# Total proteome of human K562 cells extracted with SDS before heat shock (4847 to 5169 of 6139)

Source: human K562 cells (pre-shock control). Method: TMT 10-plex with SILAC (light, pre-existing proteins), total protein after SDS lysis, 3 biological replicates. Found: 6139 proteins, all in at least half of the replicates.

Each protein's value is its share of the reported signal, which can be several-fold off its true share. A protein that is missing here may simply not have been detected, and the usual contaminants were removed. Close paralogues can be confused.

ITGAV — 17 ppm
SIRT3 — 17 ppm
KANSL3 — 17 ppm
SLC5A3 — 17 ppm
ARG1 — 17 ppm
MYO18B — 17 ppm, found in 2 of 3
SIRT6 — 17 ppm
LACTB — 17 ppm, found in 2 of 3
NAT1 — 17 ppm
KLF16 — 17 ppm
C19orf25 — 17 ppm
ACAD8 — 17 ppm
OSBP2 — 17 ppm
DCP1A — 17 ppm
TNRC6A — 17 ppm
STX17 — 17 ppm
ACBD5 — 17 ppm
SCPEP1 — 17 ppm, found in 2 of 3
DUSP3 — 17 ppm
MICU2 — 17 ppm
TMEM259 — 17 ppm
URGCP — 17 ppm
GPN2 — 17 ppm
RAB4B — 17 ppm
TTC37 — 17 ppm, found in 2 of 3
TAF6 — 17 ppm
MOCOS — 17 ppm
PDE4DIP — 17 ppm
TMEM230 — 17 ppm
TFDP1 — 17 ppm
POLR2M — 17 ppm
R3HCC1 — 17 ppm
INPP1 — 17 ppm
RALB — 17 ppm
CDS2 — 17 ppm
POLR2J3 — 17 ppm
COMMD10 — 17 ppm
JADE1 — 16 ppm
GDAP2 — 16 ppm
ING1 — 16 ppm, found in 2 of 3
PIGU — 16 ppm
TNIP1 — 16 ppm
ZMYM2 — 16 ppm
RAP2C — 16 ppm
FAM20B — 16 ppm
DCAF10 — 16 ppm
SNTB2 — 16 ppm
FPGS — 16 ppm
FASTKD5 — 16 ppm
PCGF5 — 16 ppm
MRPL42 — 16 ppm
SLC25A40 — 16 ppm
ATP5MJ — 16 ppm
CCDC174 — 16 ppm
TRAPPC6B — 16 ppm
NABP2 — 16 ppm, found in 2 of 3
PARD3 — 16 ppm
IPO13 — 16 ppm
TIMP1 — 16 ppm
XK — 16 ppm
NUMBL — 16 ppm
SNCA — 16 ppm, found in 2 of 3
GAB1 — 16 ppm
AKT1S1 — 16 ppm
SLC7A6OS — 16 ppm
MRPL4 — 16 ppm
RAD9A — 16 ppm
ARG2 — 16 ppm
RPUSD3 — 16 ppm
SBF1 — 16 ppm
MPC1 — 16 ppm
KCTD3 — 16 ppm
SAMD4B — 16 ppm
SGTB — 16 ppm
S100A9 — 16 ppm
TRAPPC1 — 16 ppm
GTPBP6 — 16 ppm
NAV1 — 16 ppm
LRRC20 — 16 ppm
MLST8 — 16 ppm
TRUB2 — 16 ppm, found in 2 of 3
ATF1 — 16 ppm
PBX2 — 16 ppm
PIGG — 16 ppm
ZNF768 — 16 ppm
E7EQ34, Golgi SNAP receptor complex member 2 — 16 ppm, found in 2 of 3
SNX29 — 16 ppm
ODF2 — 16 ppm
TRIM14 — 16 ppm
NUDT2 — 16 ppm
AP1AR — 16 ppm
AGPAT2 — 16 ppm
SEPHS2 — 16 ppm
ECE2 — 16 ppm
TIPIN — 16 ppm
ABHD12 — 16 ppm
PRMT9 — 15 ppm
POGLUT1 — 15 ppm
RSPRY1 — 15 ppm
MYSM1 — 15 ppm
AP5B1 — 15 ppm
USP6NL — 15 ppm
GOLM2 — 15 ppm
MIF — 15 ppm
HSBP1 — 15 ppm, found in 2 of 3
ARHGAP11A — 15 ppm
COL5A1 — 15 ppm
SLC25A33 — 15 ppm
CCDC167 — 15 ppm
NOL4L — 15 ppm
STK10 — 15 ppm
SYTL4 — 15 ppm, found in 2 of 3
AAMDC — 15 ppm
EXD2 — 15 ppm
DNAJC25 — 15 ppm
FKBP2 — 15 ppm
MALSU1 — 15 ppm
MAPKAP1 — 15 ppm
STYXL2 — 15 ppm
ICMT — 15 ppm
PCGF1 — 15 ppm
MYD88 — 15 ppm
SLC37A4 — 15 ppm
BRAF — 15 ppm
CRADD — 15 ppm
RAB22A — 15 ppm
RETREG3 — 15 ppm
ENGASE — 15 ppm
HN1 — 15 ppm
BTBD16 — 15 ppm
MGAT4B — 15 ppm
EAF1 — 15 ppm, found in 2 of 3
DCAF12 — 15 ppm, found in 2 of 3
DHRS7B — 15 ppm
KCTD5 — 15 ppm, found in 2 of 3
RAD17 — 15 ppm
SKA2 — 15 ppm
KATNAL1 — 15 ppm
SGPP1 — 15 ppm
DPM3 — 15 ppm
PPM1H — 15 ppm
ZDHHC5 — 15 ppm
ZFP36L2 — 15 ppm
BNIP2 — 15 ppm
MTM1 — 15 ppm
GPATCH1 — 15 ppm
DMTN — 15 ppm, found in 2 of 3
GLUD2 — 15 ppm
DUS1L — 15 ppm
SCRN3 — 15 ppm
DHRS2 — 15 ppm
TMEM165 — 15 ppm
ZNF672 — 15 ppm
CTU1 — 15 ppm
ARHGAP15 — 15 ppm
ERMAP — 15 ppm
SLC6A8 — 14 ppm
SEC23A — 14 ppm
PPIL3 — 14 ppm, found in 2 of 3
KANSL1 — 14 ppm
TUBGCP5 — 14 ppm
TMEM41B — 14 ppm
IL18 — 14 ppm
BAP1 — 14 ppm
DUSP9 — 14 ppm
TFAP4 — 14 ppm
DESI2 — 14 ppm
ZNF217 — 14 ppm
OPA3 — 14 ppm
ERCC6 — 14 ppm
MRPL23 — 14 ppm
ING2 — 14 ppm
VPS37B — 14 ppm
STARD10 — 14 ppm
SLC30A6 — 14 ppm
ABCC5 — 14 ppm
KMT2B — 14 ppm
SFXN4 — 14 ppm
ARHGEF18 — 14 ppm
SNRNP48 — 14 ppm
IBA57 — 14 ppm
SNRPE — 14 ppm
DHX35 — 14 ppm
RFX5 — 14 ppm
SUPT7L — 14 ppm
FBXO4 — 14 ppm
C1orf50 — 14 ppm
DUSP23 — 14 ppm
GLRX — 14 ppm
PEX26 — 14 ppm
DHDDS — 14 ppm
PAPD4 — 14 ppm
NAT14 — 14 ppm
MAP3K2 — 14 ppm
WDR24 — 14 ppm
AHCYL2 — 14 ppm
CCPG1 — 14 ppm
ALG3 — 14 ppm
GPR107 — 14 ppm
ELMO2 — 14 ppm
DPH6 — 14 ppm
PEX16 — 14 ppm
ZNF639 — 14 ppm
SIPA1L2 — 14 ppm, found in 2 of 3
ZNF614 — 14 ppm
MMGT1 — 14 ppm
C4ORF33 — 14 ppm
KCTD10 — 14 ppm, found in 2 of 3
TMEM115 — 14 ppm
ARHGEF6 — 14 ppm
E2F4 — 14 ppm
SHQ1 — 14 ppm, found in 2 of 3
ZCRB1 — 14 ppm, found in 2 of 3
MMS22L — 14 ppm
ARK2N — 14 ppm
ACTR10 — 14 ppm
SMC1B — 14 ppm, found in 2 of 3
ARL6IP6 — 14 ppm
ORC6 — 14 ppm
DXO — 14 ppm, found in 2 of 3
PASK — 14 ppm
ATP13A3 — 14 ppm
MBTD1 — 14 ppm
RNF149 — 14 ppm
MBD2 — 14 ppm
PTGR3 — 14 ppm
GABPB1 — 14 ppm, found in 2 of 3
VPS41 — 13 ppm
ANKRD13A — 13 ppm
TECPR1 — 13 ppm
TIMM13 — 13 ppm
ING3 — 13 ppm
NFRKB — 13 ppm
POP5 — 13 ppm, found in 2 of 3
AKR1B1 — 13 ppm
COA6 — 13 ppm, found in 2 of 3
RIPK2 — 13 ppm
C2orf69 — 13 ppm
FUCA1 — 13 ppm, found in 2 of 3
ST3GAL2 — 13 ppm
MAD2L1BP — 13 ppm
KBTBD8 — 13 ppm
ARHGAP12 — 13 ppm
ISOC2 — 13 ppm
DYM — 13 ppm, found in 2 of 3
ITPRIP — 13 ppm
PIK3CD — 13 ppm
RAB20 — 13 ppm
LETMD1 — 13 ppm
COA3 — 13 ppm
B3GAT3 — 13 ppm
CNNM4 — 13 ppm
USP42 — 13 ppm
MTMR3 — 13 ppm, found in 2 of 3
KMT2C — 13 ppm
TAL1 — 13 ppm
FIRRM — 13 ppm
RWDD4 — 13 ppm
MTFP1 — 13 ppm
SLC7A6 — 13 ppm
ATE1 — 13 ppm
NFYA — 13 ppm
PDSS1 — 13 ppm
AIF1 — 13 ppm
UNK — 13 ppm
TRIM32 — 13 ppm
SMARCAL1 — 13 ppm
ZC3H12A — 13 ppm
AAGAB — 13 ppm
SCLY — 13 ppm
TMUB2 — 13 ppm
PER3 — 13 ppm
BOLA2 — 13 ppm
GEMIN6 — 13 ppm
DBF4 — 13 ppm
ANKRD40 — 13 ppm, found in 2 of 3
MAN2C1 — 13 ppm
ZNF146 — 13 ppm
PCSK9 — 13 ppm
TRAPPC14 — 13 ppm
SPATS2L — 13 ppm
TAF8 — 13 ppm
IQSEC2 — 13 ppm
FBXW11 — 13 ppm
SHPRH — 13 ppm
GSTM2 — 13 ppm
ATRIP — 13 ppm
CLK2 — 13 ppm
SSBP4 — 13 ppm
KIF18B — 13 ppm
NCOA2 — 12 ppm
PTK7 — 12 ppm
DOCK9 — 12 ppm
CARS2 — 12 ppm
RHBDD2 — 12 ppm
CENPP — 12 ppm, found in 2 of 3
SUPT4H1 — 12 ppm
NMRAL1 — 12 ppm
BRMS1 — 12 ppm
LYZ — 12 ppm
HHEX — 12 ppm
CKAP2L — 12 ppm
ISCA2 — 12 ppm
GPS2 — 12 ppm
POLR2I — 12 ppm
PRG4 — 12 ppm
CASP8AP2 — 12 ppm, found in 2 of 3
OGFOD3 — 12 ppm
METTL21A — 12 ppm
BPGM — 12 ppm
TAF3 — 12 ppm
CHKA — 12 ppm, found in 2 of 3
POLR3H — 12 ppm
UBE2L6 — 12 ppm
CNOT8 — 12 ppm
NFE2 — 12 ppm
TBC1D25 — 12 ppm
OCRL — 12 ppm
MYL6B — 12 ppm
IFNGR1 — 12 ppm, found in 2 of 3
FAM177A1 — 12 ppm
WRAP53 — 12 ppm
PEX6 — 12 ppm